Staphylococcus aureus SAUSA300_1326 – Putative cell wall enzyme EbsB

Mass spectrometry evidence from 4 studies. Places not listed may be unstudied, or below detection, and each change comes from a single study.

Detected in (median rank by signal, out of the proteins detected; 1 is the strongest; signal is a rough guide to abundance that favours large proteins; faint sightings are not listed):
- cultured cells [#1200 of 1900 (3 studies, 910 to 1300)]

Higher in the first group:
- Staphylococcus aureus USA300 LAC wild-type cells grown in TSB | 500 µM 2,2-dipyridyl (6 h) vs untreated | 1.6x (n=3)
- Staphylococcus aureus USA300 Lac (JE2) cells | 6 µM L15 (5 h) vs DMSO | 1.5x (n=4)